Title: SCO7399 (Possible binding-protein-dependent transport lipoprotein), Streptomyces coelicolor

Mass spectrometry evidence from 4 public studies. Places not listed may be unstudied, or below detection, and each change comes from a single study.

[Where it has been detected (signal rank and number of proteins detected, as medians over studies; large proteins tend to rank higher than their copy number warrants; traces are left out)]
- cultured cells [rank 530 of 1800 (4 studies, 300 to 920)]

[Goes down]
- strain 2H1A vs wild type — Streptomyces coelicolor colonies grown on SFM agar — quantified only in Wild type (n=3)
- strain 2H1I vs wild type — Streptomyces coelicolor colonies grown on SFM agar — quantified only in Wild type (n=3)
- strain 8H1B vs wild type — Streptomyces coelicolor colonies grown on SFM agar — quantified only in Wild type (n=3)
- strain 9H1A vs wild type — Streptomyces coelicolor colonies grown on SFM agar — quantified only in Wild type (n=3)
- strain 9H1B vs wild type — Streptomyces coelicolor colonies grown on SFM agar — quantified only in Wild type (n=3)